## Rattus norvegicus Spata5 (Spermatogenesis associated 5)

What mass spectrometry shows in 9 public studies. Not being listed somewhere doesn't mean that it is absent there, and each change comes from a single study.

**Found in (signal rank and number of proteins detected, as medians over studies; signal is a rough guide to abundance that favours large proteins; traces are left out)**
- primitive heart tube | rank 220 of 7100 (1 study)
- heart primordium | rank 230 of 7200 (1 study)
- Sertoli cells | rank 270 of 4400 (1 study)
- spermatids | rank 720 of 4200 (1 study)
- spermatocytes | rank 750 of 4300 (1 study)
- right ventricle | rank 1600 of 5300 (1 study)
- cardiac fibroblasts | rank 1300 of 2800 (1 study)
- left ventricle | rank 1900 of 5400 (1 study)
- left atrium | rank 1900 of 5600 (1 study)
- right atrium | rank 2100 of 5700 (1 study)
- R28 cells | rank 2000 of 4200 (1 study)
- cardiomyocytes | rank 2600 of 4200 (2 studies, 1700 to 3500)
- heart | rank 3700 of 6700 (1 study)
- frontal cortex | rank 4100 of 6700 (1 study)

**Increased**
- angiotumoroids of primary rat breast tumor cells co-cultured with adipose-derived microvascular fragments in low-attachment culture vs spheroids of rat adipose-derived microvascular fragments grown in low-attachment culture | angiotumoroid (tumor cells plus microvascular fragments) vs microvascular fragment spheroid | 1.9× (n=4)

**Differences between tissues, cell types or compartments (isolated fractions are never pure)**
- heart tissue of rats | right atrium vs right ventricle | 1.7× lower (n=3)